Negative-mode metabolites of splenic CD8+ T cells from untreated mice bearing orthotopic pancreatic tumors

Mice carrying orthotopic pancreatic tumors grown from the KPC-derived PK5L1940 line were left untreated, as the control arm of a study testing radiation combined with a PD-1-targeted IL-2 variant. CD8+ T cells were enriched by negative selection from spleen and associated lymph nodes after red cell lysis. The cell pellets were extracted in cold methanol, acetonitrile and water and analysed by reversed-phase LC-MS in negative ion mode, which favours acidic and phosphorylated compounds.

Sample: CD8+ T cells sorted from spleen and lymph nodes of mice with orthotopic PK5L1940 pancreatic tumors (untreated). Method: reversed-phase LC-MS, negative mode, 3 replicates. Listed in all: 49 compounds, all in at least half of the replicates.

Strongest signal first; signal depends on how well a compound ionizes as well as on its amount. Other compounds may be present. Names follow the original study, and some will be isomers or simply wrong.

| Rank | Compound | Detected in |
| --- | --- | --- |
| 1 | Phosphate | 3/3 |
| 2 | Palmitic acid | 3/3 |
| 3 | Arachidonic acid | 3/3 |
| 4 | Pyrophosphate | 3/3 |
| 5 | FA 18:1 | 3/3 |
| 6 | Linoleic acid | 3/3 |
| 7 | Glucose | 3/3 |
| 8 | Citric acid | 3/3 |
| 9 | Docosahexaenoic acid | 3/3 |
| 10 | Myristic acid | 3/3 |
| 11 | Phosphoethanolamine | 3/3 |
| 12 | Pelargonic acid | 3/3 |
| 13 | Lactic acid | 3/3 |
| 14 | Malic acid | 3/3 |
| 15 | Fructose 1,6-bisphosphate | 3/3 |
| 16 | UDP | 3/3 |
| 17 | Glucose 6-phosphate | 3/3 |
| 18 | FA 16:1 | 3/3 |
| 19 | Capric acid | 3/3 |
| 20 | Dihomo-gamma-linolenic acid | 3/3 |
| 21 | Lauric acid | 3/3 |
| 22 | Xanthine | 3/3 |
| 23 | Docosapentaenoic acid | 3/3 |
| 24 | Uric acid | 3/3 |
| 25 | Glyceraldehyde 3-phosphate or Dihydroxyacetone phosphate | 3/3 |
| 26 | Ribose 1-phosphate | 3/3 |
| 27 | UDP-N-acetylglucosamine | 3/3 |
| 28 | Glycolic acid | 3/3 |
| 29 | ADP | 3/3 |
| 30 | alpha-Linolenic acid | 3/3 |
| 31 | Mannitol | 3/3 |
| 32 | Caprylic acid | 3/3 |
| 33 | Dehydroascorbic acid | 3/3 |
| 34 | EPA | 3/3 |
| 35 | Fumaric acid | 3/3 |
| 36 | Succinic acid | 3/3 |
| 37 | CDP | 3/3 |
| 38 | 2-Phosphoglyceric acid or 3-Phosphoglyceric acid | 3/3 |
| 39 | UDP-glucose | 2/3 |
| 40 | Cytidine | 3/3 |
| 41 | PRPP | 3/3 |
| 42 | N-Acetylcitrulline | 3/3 |
| 43 | GDP | 3/3 |
| 44 | Adenylosuccinic acid | 2/3 |
| 45 | 2-Hydroxyglutaric acid or Citramalic acid (tentative) | 3/3 |
| 46 | Glycerol 3-phosphate | 3/3 |
| 47 | Cystine | 3/3 |
| 48 | Cysteic acid | 3/3 |
| 49 | 5-Hydroxyisouric acid | 3/3 |

Inorganic phosphate and long-chain free fatty acids such as palmitic, arachidonic, oleic and linoleic acid lead the list, followed by glycolytic and TCA-cycle intermediates including glucose, citrate, lactate, malate and fructose 1,6-bisphosphate. Signal intensity depends strongly on how well each compound ionizes, so ranks do not translate directly into concentrations. Free palmitic acid is also a common background signal in LC-MS, so its high rank should be read with care.